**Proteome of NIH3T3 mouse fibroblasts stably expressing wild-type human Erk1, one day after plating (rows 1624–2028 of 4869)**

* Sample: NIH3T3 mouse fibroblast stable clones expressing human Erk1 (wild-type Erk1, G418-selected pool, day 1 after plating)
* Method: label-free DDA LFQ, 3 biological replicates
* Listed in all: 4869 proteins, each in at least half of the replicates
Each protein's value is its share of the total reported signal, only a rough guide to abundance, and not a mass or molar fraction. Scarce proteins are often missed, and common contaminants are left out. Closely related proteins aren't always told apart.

* Mcu – Calcium uniporter protein, mitochondrial [73 ppm]
* Idh3g – Isocitrate dehydrogenase [NAD] subunit gamma 1, mitochondrial [73 ppm]
* Elac2 – Zinc phosphodiesterase ELAC protein 2 [73 ppm]
* Ik – Protein Red [73 ppm]
* Nes – Nestin [73 ppm]
* Ufd1 – Ubiquitin recognition factor in ER-associated degradation protein 1 [73 ppm]
* Dis3 – Exosome complex exonuclease RRP44 [73 ppm]
* Ppic – Peptidyl-prolyl cis-trans isomerase C [73 ppm]
* Pdcd5 – Programmed cell death protein 5 [73 ppm]
* Edf1 – Endothelial differentiation-related factor 1 [73 ppm]
* Cops7a – COP9 signalosome complex subunit 7a [73 ppm]
* Timm8a1 – Mitochondrial import inner membrane translocase subunit Tim8 A [73 ppm]
* Nudcd2 – NudC domain-containing protein 2 [72 ppm]
* Dhfr – Dihydrofolate reductase [72 ppm]
* Trip10 – Cdc42-interacting protein 4 [72 ppm]
* Pafah1b3 – Platelet-activating factor acetylhydrolase IB subunit alpha1 [72 ppm]
* Racgap1 – Rac GTPase-activating protein 1 [72 ppm]
* Myo9b – Unconventional myosin-IXb [72 ppm]
* Atp6v1d – V-type proton ATPase subunit D [72 ppm]
* Pea15 – Astrocytic phosphoprotein PEA-15 [72 ppm]
* Dazap1 – DAZ-associated protein 1 [72 ppm]
* Rnps1 – RNA-binding protein with serine-rich domain 1 [72 ppm]
* Gar1 – H/ACA ribonucleoprotein complex subunit 1 [72 ppm]
* Plcb3 – 1-phosphatidylinositol 4,5-bisphosphate phosphodiesterase beta-3 [72 ppm]
* Rps29 – Small ribosomal subunit protein uS14 [72 ppm]
* Pus7 – Pseudouridylate synthase 7 homolog [72 ppm]
* Chmp3 – Charged multivesicular body protein 3 [72 ppm]
* Slc25a1 – Tricarboxylate transport protein, mitochondrial [72 ppm]
* Prpf40a – Pre-mRNA-processing factor 40 homolog A [71 ppm]
* Kpna6 – Importin subunit alpha-7 [71 ppm]
* Rab3gap1 – Rab3 GTPase-activating protein catalytic subunit [71 ppm]
* Tor1aip1 – Torsin-1A-interacting protein 1 [71 ppm]
* Actr1b – Beta-centractin [71 ppm]
* Pura – Transcriptional activator protein Pur-alpha [71 ppm]
* Smarcc1 – SWI/SNF complex subunit SMARCC1 [71 ppm]
* Atp5f1e – ATP synthase F(1) complex subunit epsilon, mitochondrial [70 ppm]
* Stat1 – Signal transducer and activator of transcription 1 [70 ppm]
* Camk1 – Calcium/calmodulin-dependent protein kinase type 1 [70 ppm]
* Atp13a1 – Endoplasmic reticulum transmembrane helix translocase [70 ppm]
* Znf622 – Cytoplasmic 60S subunit biogenesis factor ZNF622 [70 ppm]
* Golga2 – Golgin subfamily A member 2 [70 ppm]
* Nrp2 – Neuropilin-2 [70 ppm]
* Apmap – Adipocyte plasma membrane-associated protein [70 ppm]
* Zfr – Zinc finger RNA-binding protein [70 ppm]
* Copz2 – Coatomer subunit zeta-2 [70 ppm]
* Sfxn1 – Sideroflexin-1 [70 ppm]
* RTRAF – RNA transcription, translation and transport factor protein [70 ppm]
* Far1 – Fatty acyl-CoA reductase 1 [70 ppm]
* Lamtor1 – Ragulator complex protein LAMTOR1 [70 ppm]
* Ppp1cb – Serine/threonine-protein phosphatase PP1-beta catalytic subunit [70 ppm]
* Mat2b – Methionine adenosyltransferase 2 subunit beta [70 ppm]
* Rbm5 – RNA-binding protein 5 [69 ppm]
* Wbp11 – WW domain-binding protein 11 [69 ppm]
* Zranb2 – Zinc finger Ran-binding domain-containing protein 2 [69 ppm]
* Fhl3 – Four and a half LIM domains protein 3 [69 ppm]
* Phldb1 – Pleckstrin homology-like domain family B member 1 [69 ppm]
* Q8C3W1 – Uncharacterized protein C1orf198 homolog [69 ppm]
* Prkar2b – cAMP-dependent protein kinase type II-beta regulatory subunit [69 ppm]
* Atad3a – ATPase family AAA domain-containing protein 3A [69 ppm]
* Ank2 – Ankyrin-2 [69 ppm]
* Ndufs5 – NADH dehydrogenase [ubiquinone] iron-sulfur protein 5 [69 ppm]
* Eif4a2 – Eukaryotic initiation factor 4A-II [68 ppm]
* Aldh3a2 – Aldehyde dehydrogenase family 3 member A2 [68 ppm]
* Trappc3 – Trafficking protein particle complex subunit 3 [68 ppm]
* Tmx1 – Thioredoxin-related transmembrane protein 1 [68 ppm]
* Rrs1 – Ribosome biogenesis regulatory protein homolog [68 ppm]
* Epdr1 – Mammalian ependymin-related protein 1 [68 ppm]
* Dcakd – Dephospho-CoA kinase domain-containing protein [68 ppm]
* Golga3 – Golgin subfamily A member 3 [68 ppm]
* Lims1 – LIM and senescent cell antigen-like-containing domain protein 1 [68 ppm]
* Stom – Stomatin [68 ppm]
* Ifi202 – Interferon-activable protein 202 [68 ppm]
* Pum1 – Pumilio homolog 1 [68 ppm]
* Rab9a – Ras-related protein Rab-9A [68 ppm]
* Tmx3 – Protein disulfide-isomerase TMX3 [67 ppm]
* Spcs3 – Signal peptidase complex subunit 3 [67 ppm]
* Rad18 – E3 ubiquitin-protein ligase RAD18 [67 ppm]
* Ptcd3 – Small ribosomal subunit protein mS39 [67 ppm]
* Tiprl – TIP41-like protein [67 ppm]
* Atp6v1g1 – V-type proton ATPase subunit G 1 [67 ppm]
* Lsm2 – U6 snRNA-associated Sm-like protein LSm2 [67 ppm]
* Fam162a – Protein FAM162A [67 ppm]
* Arpc5l – Actin-related protein 2/3 complex subunit 5-like protein [67 ppm]
* Elp3 – Elongator complex protein 3 [67 ppm]
* Cpsf3 – Cleavage and polyadenylation specificity factor subunit 3 [67 ppm]
* Rab5a – Ras-related protein Rab-5A [67 ppm]
* Prpsap1 – Phosphoribosyl pyrophosphate synthase-associated protein 1 [67 ppm]
* Mapk14 – Mitogen-activated protein kinase 14 [67 ppm]
* Tkfc – Triokinase/FMN cyclase [66 ppm]
* Glrx5 – Glutaredoxin-related protein 5, mitochondrial [66 ppm]
* Pir – Pirin [66 ppm]
* Ano10 – Anoctamin-10 [66 ppm]
* Csk – Tyrosine-protein kinase CSK [66 ppm]
* Uqcrh – Cytochrome b-c1 complex subunit 6, mitochondrial [66 ppm]
* Ifitm3 – Interferon-induced transmembrane protein 3 [66 ppm]
* Gclc – Glutamate--cysteine ligase catalytic subunit [66 ppm]
* Rbmxl1 – RNA binding motif protein, X-linked-like-1 [66 ppm]
* Peak1 – Inactive tyrosine-protein kinase PEAK1 [66 ppm]
* Gatd3 – Glutamine amidotransferase-like class 1 domain-containing protein 3, mitochondrial [66 ppm]
* Agfg1 – Arf-GAP domain and FG repeat-containing protein 1 [66 ppm]
* Washc4 – WASH complex subunit 4 [66 ppm]
* Clpp – ATP-dependent Clp protease proteolytic subunit, mitochondrial [65 ppm]
* Skic8 – Superkiller complex protein 8 [65 ppm]
* Rfc2 – Replication factor C subunit 2 [65 ppm]
* Pmpcb – Mitochondrial-processing peptidase subunit beta [65 ppm]
* Ncln – BOS complex subunit NCLN [65 ppm]
* Uba5 – Ubiquitin-like modifier-activating enzyme 5 [65 ppm]
* Rab3gap2 – Rab3 GTPase-activating protein non-catalytic subunit [65 ppm]
* Ehbp1l1 – EH domain-binding protein 1-like protein 1 [65 ppm]
* Lig3 – DNA ligase 3 [64 ppm]
* Pds5a – Sister chromatid cohesion protein PDS5 homolog A [64 ppm]
* Derl1 – Derlin-1 [64 ppm]
* Plpbp – Pyridoxal phosphate homeostasis protein [64 ppm]
* Csrp2 – Cysteine and glycine-rich protein 2 [64 ppm]
* Ppp1r2 – Protein phosphatase inhibitor 2 [64 ppm]
* Ptbp3 – Polypyrimidine tract-binding protein 3 [64 ppm]
* Srgap2 – SLIT-ROBO Rho GTPase-activating protein 2 [64 ppm]
* Bcas2 – Pre-mRNA-splicing factor SPF27 [64 ppm]
* Stmn2 – Stathmin-2 [64 ppm]
* Ptk2 – Focal adhesion kinase 1 [64 ppm]
* Prkar2a – cAMP-dependent protein kinase type II-alpha regulatory subunit [64 ppm]
* Atrx – Transcriptional regulator ATRX [64 ppm]
* Sar1b – Small COPII coat GTPase SAR1B [64 ppm]
* Ppp6c – Serine/threonine-protein phosphatase 6 catalytic subunit [64 ppm]
* Bag2 – BAG family molecular chaperone regulator 2 [64 ppm]
* Prkaca – cAMP-dependent protein kinase catalytic subunit alpha [64 ppm]
* Ddr2 – Discoidin domain-containing receptor 2 [64 ppm]
* Nedd4l – E3 ubiquitin-protein ligase NEDD4-like [64 ppm]
* Lmf2 – Lipase maturation factor 2 [64 ppm]
* Rpl39 – Large ribosomal subunit protein eL39 [63 ppm]
* Cc2d1b – Coiled-coil and C2 domain-containing protein 1B [63 ppm]
* Lss – Lanosterol synthase [63 ppm]
* Akr1e2 – 1,5-anhydro-D-fructose reductase [63 ppm]
* Yap1 – Transcriptional coactivator YAP1 [63 ppm]
* Hspa14 – Heat shock 70 kDa protein 14 [63 ppm]
* Gnb1 – Guanine nucleotide-binding protein G(I)/G(S)/G(T) subunit beta-1 [63 ppm]
* Exosc10 – Exosome complex component 10 [63 ppm]
* Bag1 – BAG family molecular chaperone regulator 1 [63 ppm]
* Ctps2 – CTP synthase 2 [63 ppm]
* Mcmbp – Mini-chromosome maintenance complex-binding protein [63 ppm]
* Arfgap2 – ADP-ribosylation factor GTPase-activating protein 2 [63 ppm]
* Pold1 – DNA polymerase delta catalytic subunit [63 ppm]
* Ufl1 – E3 UFM1-protein ligase 1 [63 ppm]
* Dhps – Deoxyhypusine synthase [63 ppm]
* Iars2 – Isoleucine--tRNA ligase, mitochondrial [63 ppm]
* Prpf31 – U4/U6 small nuclear ribonucleoprotein Prp31 [62 ppm]
* Purb – Transcriptional regulator protein Pur-beta [62 ppm]
* Pef1 – Peflin [62 ppm]
* Il6st – Interleukin-6 receptor subunit beta [62 ppm]
* Mtpn – Myotrophin [62 ppm]
* Pin4 – Peptidyl-prolyl cis-trans isomerase NIMA-interacting 4 [62 ppm]
* Pcm1 – Pericentriolar material 1 protein [62 ppm]
* Polr2e – DNA-directed RNA polymerases I, II, and III subunit RPABC1 [62 ppm]
* Xrcc5 – X-ray repair cross-complementing protein 5 [62 ppm]
* Cbr1 – Carbonyl reductase [NADPH] 1 [61 ppm]
* Pnpt1 – Polyribonucleotide nucleotidyltransferase 1, mitochondrial [61 ppm]
* Cdk5rap3 – CDK5 regulatory subunit-associated protein 3 [61 ppm]
* Rap1b – Ras-related protein Rap-1b [61 ppm]
* Wdr3 – WD repeat-containing protein 3 [61 ppm]
* Rpl37a – Large ribosomal subunit protein eL43 [61 ppm]
* Fkbp2 – Peptidyl-prolyl cis-trans isomerase FKBP2 [61 ppm]
* Vasn – Vasorin [61 ppm]
* Poglut3 – Protein O-glucosyltransferase 3 [61 ppm]
* Ddt – D-dopachrome decarboxylase [61 ppm]
* Ccdc6 – Coiled-coil domain-containing protein 6 [61 ppm]
* Gnl2 – Nucleolar GTP-binding protein 2 [61 ppm]
* Ppp2r2a – Serine/threonine-protein phosphatase 2A 55 kDa regulatory subunit B alpha isoform [61 ppm]
* Tubgcp2 – Gamma-tubulin complex component 2 [61 ppm]
* Denr – Density-regulated protein [61 ppm]
* Ada – Adenosine deaminase [61 ppm]
* Mmut – Methylmalonyl-CoA mutase, mitochondrial [60 ppm]
* Tbl3 – Transducin beta-like protein 3 [60 ppm]
* Wls – Protein wntless homolog [60 ppm]
* Snrpg – Small nuclear ribonucleoprotein G [60 ppm]
* Ppp1r18 – Phostensin [60 ppm]
* Zwint – Outer kinetochore KNL1 complex subunit ZWINT [60 ppm]
* Nup50 – Nuclear pore complex protein Nup50 [60 ppm]
* Smndc1 – Survival of motor neuron-related-splicing factor 30 [60 ppm]
* Nt5c – 5'(3')-deoxyribonucleotidase, cytosolic type [60 ppm]
* Vps36 – Vacuolar protein-sorting-associated protein 36 [60 ppm]
* Vps13a – Intermembrane lipid transfer protein VPS13A [60 ppm]
* Wdr43 – WD repeat-containing protein 43 [60 ppm]
* Syne3 – Nesprin-3 [60 ppm]
* Pdcd10 – Programmed cell death protein 10 [59 ppm]
* Thumpd1 – THUMP domain-containing protein 1 [59 ppm]
* Col11a1 – Collagen alpha-1(XI) chain [59 ppm]
* Dctn4 – Dynactin subunit 4 [59 ppm]
* Aqr – RNA helicase aquarius [59 ppm]
* Ubr5 – E3 ubiquitin-protein ligase UBR5 [59 ppm]
* Ecm1 – Extracellular matrix protein 1 [59 ppm]
* Aip – AH receptor-interacting protein [59 ppm]
* Grwd1 – Glutamate-rich WD repeat-containing protein 1 [59 ppm]
* Atp5mk – ATP synthase F(0) complex subunit k, mitochondrial [59 ppm]
* Acot13 – Acyl-coenzyme A thioesterase 13 [59 ppm]
* Rad21 – Double-strand-break repair protein rad21 homolog [59 ppm]
* Naga – Alpha-N-acetylgalactosaminidase [59 ppm]
* Herc4 – Probable E3 ubiquitin-protein ligase HERC4 [59 ppm]
* Smap – Small acidic protein [59 ppm]
* Arl2 – ADP-ribosylation factor-like protein 2 [59 ppm]
* Rab23 – Ras-related protein Rab-23 [59 ppm]
* Gna11 – Guanine nucleotide-binding protein subunit alpha-11 [59 ppm]
* Top2b – DNA topoisomerase 2-beta [59 ppm]
* Rbm12 – RNA-binding protein 12 [59 ppm]
* Ccdc22 – Coiled-coil domain-containing protein 22 [58 ppm]
* Sf3b5 – Splicing factor 3B subunit 5 [58 ppm]
* Hdgfl2 – Hepatoma-derived growth factor-related protein 2 [58 ppm]
* Tollip – Toll-interacting protein [58 ppm]
* Rela – Transcription factor p65 [58 ppm]
* Nup160 – Nuclear pore complex protein Nup160 [58 ppm]
* Phldb2 – Pleckstrin homology-like domain family B member 2 [58 ppm]
* Prkca – Protein kinase C alpha type [58 ppm]
* Mtx1 – Metaxin-1 [58 ppm]
* Cdk4 – Cyclin-dependent kinase 4 [58 ppm]
* Smarca4 – SWI/SNF-related matrix-associated actin-dependent regulator of chromatin subfamily A member 4 [58 ppm]
* Ublcp1 – Ubiquitin-like domain-containing CTD phosphatase 1 [58 ppm]
* Flot1 – Flotillin-1 [58 ppm]
* Gas7 – Growth arrest-specific protein 7 [57 ppm]
* Sbds – Ribosome maturation protein SBDS [57 ppm]
* Rabgap1 – Rab GTPase-activating protein 1 [57 ppm]
* Q9D937 – Uncharacterized protein C11orf98 homolog [57 ppm]
* Cox5b – Cytochrome c oxidase subunit 5B, mitochondrial [57 ppm]
* Fkbp15 – FK506-binding protein 15 [57 ppm]
* Cox6b1 – Cytochrome c oxidase subunit 6B1 [57 ppm]
* Vps13c – Intermembrane lipid transfer protein VPS13C [57 ppm]
* Polr1a – DNA-directed RNA polymerase I subunit RPA1 [57 ppm]
* Gnpda1 – Glucosamine-6-phosphate deaminase 1 [57 ppm]
* Pwp2 – Periodic tryptophan protein 2 homolog [57 ppm]
* Nfkb2 – Nuclear factor NF-kappa-B p100 subunit [57 ppm]
* Rraga/Rragb – Ras-related GTP-binding protein A [57 ppm]
* Fam114a2 – Protein FAM114A2 [57 ppm]
* Jak1 – Tyrosine-protein kinase JAK1 [57 ppm]
* Lancl1 – Glutathione S-transferase LANCL1 [57 ppm]
* Q91V76 – Ester hydrolase C11orf54 homolog [56 ppm]
* Cd248 – Endosialin [56 ppm]
* Vps35l – VPS35 endosomal protein-sorting factor-like [56 ppm]
* Dpm1 – Dolichol-phosphate mannosyltransferase subunit 1 [56 ppm]
* Srrm1 – Serine/arginine repetitive matrix protein 1 [56 ppm]
* RO60 – RNA-binding protein Ro60 [56 ppm]
* Isoc1 – Isochorismatase domain-containing protein 1 [56 ppm]
* Abcd3 – ATP-binding cassette sub-family D member 3 [56 ppm]
* Lsm14a – Protein LSM14 homolog A [56 ppm]
* Dock1 – Dedicator of cytokinesis protein 1 [56 ppm]
* Adh7 – All-trans-retinol dehydrogenase [NAD(+)] ADH7 [56 ppm]
* Col16a1 – Collagen alpha-1(XVI) chain [56 ppm]
* Gprc5a – Retinoic acid-induced protein 3 [56 ppm]
* Map1s – Microtubule-associated protein 1S [55 ppm]
* Slc29a1 – Equilibrative nucleoside transporter 1 [55 ppm]
* Cdc16 – Cell division cycle protein 16 homolog [55 ppm]
* Osbpl9 – Oxysterol-binding protein-related protein 9 [55 ppm]
* Nup37 – Nucleoporin Nup37 [55 ppm]
* Atp5mg – ATP synthase F(0) complex subunit g, mitochondrial [55 ppm]
* Unc45a – Protein unc-45 homolog A [55 ppm]
* Sec62 – Translocation protein SEC62 [55 ppm]
* Cul4a – Cullin-4A [55 ppm]
* Gstm2 – Glutathione S-transferase Mu 2 [55 ppm]
* Pwp1 – Periodic tryptophan protein 1 homolog [55 ppm]
* Tmem214 – Transmembrane protein 214 [55 ppm]
* Raver1 – Ribonucleoprotein PTB-binding 1 [55 ppm]
* Prkaa1 – 5'-AMP-activated protein kinase catalytic subunit alpha-1 [55 ppm]
* Glyr1 – Cytokine-like nuclear factor N-PAC [55 ppm]
* Ppp2r5c – Serine/threonine-protein phosphatase 2A 56 kDa regulatory subunit gamma isoform [55 ppm]
* Cherp – Calcium homeostasis endoplasmic reticulum protein [54 ppm]
* Grhpr – Glyoxylate reductase/hydroxypyruvate reductase [54 ppm]
* Rhog – Rho-related GTP-binding protein RhoG [54 ppm]
* P3h3 – Prolyl 3-hydroxylase 3 [54 ppm]
* Sephs1 – Selenide, water dikinase 1 [54 ppm]
* Ralb – Ras-related protein Ral-B [54 ppm]
* Nudt2 – Bis(5'-nucleosyl)-tetraphosphatase [asymmetrical] [54 ppm]
* Fads2 – Acyl-CoA 6-desaturase [54 ppm]
* Pofut1 – GDP-fucose protein O-fucosyltransferase 1 [54 ppm]
* Ercc6l – DNA excision repair protein ERCC-6-like [54 ppm]
* Rnf213 – E3 ubiquitin-protein ligase RNF213 [54 ppm]
* Tbrg4 – FAST kinase domain-containing protein 4 [54 ppm]
* Ube2z – Ubiquitin-conjugating enzyme E2 Z [54 ppm]
* Magt1 – Dolichyl-diphosphooligosaccharide--protein glycosyltransferase subunit MAGT1 [54 ppm]
* Ankh – Mineralization regulator ANKH [54 ppm]
* Arfgap1 – ADP-ribosylation factor GTPase-activating protein 1 [54 ppm]
* Bid – BH3-interacting domain death agonist [53 ppm]
* Ppih – Peptidyl-prolyl cis-trans isomerase H [53 ppm]
* Impdh1 – Inosine-5'-monophosphate dehydrogenase 1 [53 ppm]
* Epha2 – Ephrin type-A receptor 2 [53 ppm]
* Srpk1 – SRSF protein kinase 1 [53 ppm]
* Asl – Argininosuccinate lyase [53 ppm]
* Steap1 – STEAP1 protein [53 ppm]
* Sec24a – Protein transport protein Sec24A [53 ppm]
* Rtn1 – Reticulon-1 [53 ppm]
* Ptp4a2 – Protein tyrosine phosphatase type IVA 2 [53 ppm]
* Tpm2 – Tropomyosin beta chain [53 ppm]
* Tubgcp3 – Gamma-tubulin complex component 3 [53 ppm]
* Aldh6a1 – Methylmalonate-semialdehyde/malonate-semialdehyde dehydrogenase [acylating], mitochondrial [53 ppm]
* Wasf2 – Actin-binding protein WASF2 [53 ppm]
* Lgmn – Legumain [53 ppm]
* Rps6ka4 – Ribosomal protein S6 kinase alpha-4 [53 ppm]
* Ndufa8 – NADH dehydrogenase [ubiquinone] 1 alpha subcomplex subunit 8 [53 ppm]
* Sympk – Symplekin [53 ppm]
* Tex10 – Testis-expressed protein 10 [53 ppm]
* Hpcal1/Hpca – Hippocalcin-like protein 1 [53 ppm]
* Rab34 – Ras-related protein Rab-34 [53 ppm]
* Akap8 – A-kinase anchor protein 8 [53 ppm]
* Myo6 – Unconventional myosin-VI [53 ppm]
* Trim16 – Tripartite motif-containing protein 16 [52 ppm]
* Armc6 – Armadillo repeat-containing protein 6 [52 ppm]
* RtcA – RNA 3'-terminal phosphate cyclase [52 ppm]
* Nmd3 – 60S ribosomal export protein NMD3 [52 ppm]
* Wfs1 – Wolframin [52 ppm]
* Parn – Poly(A)-specific ribonuclease PARN [52 ppm]
* Naxd – ATP-dependent (S)-NAD(P)H-hydrate dehydratase [52 ppm]
* Wdr46 – WD repeat-containing protein 46 [52 ppm]
* Elmo2 – Engulfment and cell motility protein 2 [52 ppm]
* Prpf4 – U4/U6 small nuclear ribonucleoprotein Prp4 [52 ppm]
* Stx12 – Syntaxin-12 [52 ppm]
* Ipo4 – Importin-4 [52 ppm]
* Wdr18 – WD repeat-containing protein 18 [52 ppm]
* Prps2 – Ribose-phosphate pyrophosphokinase 2 [52 ppm]
* Sf3b4 – Splicing factor 3B subunit 4 [52 ppm]
* Sdf2l1 – Stromal cell-derived factor 2-like protein 1 [52 ppm]
* Inpp1 – Inositol polyphosphate 1-phosphatase [52 ppm]
* Chlsn – Cholesin [52 ppm]
* Tbl2 – Transducin beta-like protein 2 [52 ppm]
* Nop16 – Nucleolar protein 16 [52 ppm]
* Yars2 – Tyrosine--tRNA ligase, mitochondrial [52 ppm]
* Lsm3 – U6 snRNA-associated Sm-like protein LSm3 [52 ppm]
* Nob1 – RNA-binding protein NOB1 [52 ppm]
* Psmd9 – 26S proteasome non-ATPase regulatory subunit 9 [52 ppm]
* Rfc4 – Replication factor C subunit 4 [52 ppm]
* Abhd14b – Putative protein-lysine deacylase ABHD14B [52 ppm]
* Ogfr – Opioid growth factor receptor [52 ppm]
* Gmfb – Glia maturation factor beta [52 ppm]
* Gja1 – Gap junction alpha-1 protein [52 ppm]
* Rbp1 – Retinol-binding protein 1 [51 ppm]
* Smarce1 – SWI/SNF-related matrix-associated actin-dependent regulator of chromatin subfamily E member 1 [51 ppm]
* Sec61g – Protein transport protein Sec61 subunit gamma [51 ppm]
* Arl8a – ADP-ribosylation factor-like protein 8A [51 ppm]
* Zbtb8os – Protein archease [51 ppm]
* Mustn1 – Musculoskeletal embryonic nuclear protein 1 [51 ppm]
* Reep5 – Receptor expression-enhancing protein 5 [51 ppm]
* Ascc3 – Activating signal cointegrator 1 complex subunit 3 [51 ppm]
* Mrpl39 – Large ribosomal subunit protein mL39 [51 ppm]
* Vcan – Versican core protein [51 ppm]
* Mdc1 – Mediator of DNA damage checkpoint protein 1 [51 ppm]
* Casp8 – Caspase-8 [51 ppm]
* Uqcrq – Cytochrome b-c1 complex subunit 8 [51 ppm]
* Pelp1 – Proline-, glutamic acid- and leucine-rich protein 1 [51 ppm]
* Timm9 – Mitochondrial import inner membrane translocase subunit Tim9 [51 ppm]
* Mrps23 – Small ribosomal subunit protein mS23 [51 ppm]
* Gmppb – Mannose-1-phosphate guanylyltransferase catalytic subunit beta [51 ppm]
* Ctbp2 – C-terminal-binding protein 2 [51 ppm]
* Slfn9 – Schlafen family member 9 [51 ppm]
* Srsf9 – Serine/arginine-rich splicing factor 9 [51 ppm]
* Ipo13 – Importin-13 [51 ppm]
* Stk3 – Serine/threonine-protein kinase 3 [51 ppm]
* Nceh1 – Neutral cholesterol ester hydrolase 1 [51 ppm]
* Slc12a4 – Solute carrier family 12 member 4 [51 ppm]
* Abi1 – Abl interactor 1 [51 ppm]
* Nub1 – NEDD8 ultimate buster 1 [51 ppm]
* Ipo11 – Importin-11 [50 ppm]
* Nt5c3b – 7-methylguanosine phosphate-specific 5'-nucleotidase [50 ppm]
* Nfs1 – Cysteine desulfurase [50 ppm]
* Slc1a4 – Neutral amino acid transporter A [50 ppm]
* Zw10 – Centromere/kinetochore protein zw10 homolog [50 ppm]
* Pak1 – Serine/threonine-protein kinase PAK 1 [50 ppm]
* Mtarc2 – Mitochondrial amidoxime reducing component 2 [50 ppm]
* Ric8a – Chaperone Ric-8A [50 ppm]
* Hibch – 3-hydroxyisobutyryl-CoA hydrolase, mitochondrial [50 ppm]
* Ube3c – Ubiquitin-protein ligase E3C [50 ppm]
* Fam50a/Fam50b – Protein FAM50A [50 ppm]
* Lzic – Protein LZIC [50 ppm]
* Csnk1a1 – Casein kinase I isoform alpha [50 ppm]
* Stat6 – Signal transducer and transcription activator 6 [50 ppm]
* Specc1 – Cytospin-B [50 ppm]
* Tax1bp1 – Tax1-binding protein 1 homolog [50 ppm]
* Gng12 – Guanine nucleotide-binding protein G(I)/G(S)/G(O) subunit gamma-12 [50 ppm]
* Rpl7l1 – Large ribosomal subunit protein uL30-like 1 [50 ppm]
* Lamtor2 – Ragulator complex protein LAMTOR2 [50 ppm]
* Plekho2 – Pleckstrin homology domain-containing family O member 2 [50 ppm]
* Acy1 – Aminoacylase-1 [50 ppm]
* Pigs – GPI-anchor transamidase component PIGS [50 ppm]
* Ppil1 – Peptidyl-prolyl cis-trans isomerase-like 1 [50 ppm]
* Slc25a10 – Mitochondrial dicarboxylate carrier [50 ppm]
* Map2k3 – Dual specificity mitogen-activated protein kinase kinase 3 [50 ppm]
* Tnpo2 – Transportin-2 [50 ppm]
* Carm1 – Histone-arginine methyltransferase CARM1 [50 ppm]
* Pacsin3 – Protein kinase C and casein kinase II substrate protein 3 [50 ppm]
* Arih1 – E3 ubiquitin-protein ligase ARIH1 [50 ppm]
* Emc2 – ER membrane protein complex subunit 2 [50 ppm]
* Map7d1 – MAP7 domain-containing protein 1 [50 ppm]
* Gpx7 – Glutathione peroxidase 7 [50 ppm]
* Kif2c – Kinesin-like protein KIF2C [50 ppm]
* Ctnnbl1 – Beta-catenin-like protein 1 [50 ppm]
* Impact – Protein IMPACT [50 ppm]
* Stx8 – Syntaxin-8 [50 ppm]
* Scamp3 – Secretory carrier-associated membrane protein 3 [50 ppm]
* Larp7 – La-related protein 7 [50 ppm]
* Gfpt2 – Glutamine--fructose-6-phosphate aminotransferase [isomerizing] 2 [50 ppm]
* Dnajc25 – DnaJ homolog subfamily C member 25 [50 ppm]
* Hs1bp3 – HCLS1-binding protein 3 [49 ppm]
* Galk2 – N-acetylgalactosamine kinase [49 ppm]
* Dnajc2 – DnaJ homolog subfamily C member 2 [49 ppm]
* Gmppa – Mannose-1-phosphate guanylyltransferase regulatory subunit alpha [49 ppm]
* Hypk – Huntingtin-interacting protein K [49 ppm]
* Prpf3 – U4/U6 small nuclear ribonucleoprotein Prp3 [49 ppm]
* Dnajc9 – DnaJ homolog subfamily C member 9 [49 ppm]
* Glrx – Glutaredoxin-1 [49 ppm]
* Nif3l1 – NIF3-like protein 1 [49 ppm]
* Rbm17 – Splicing factor 45 [49 ppm]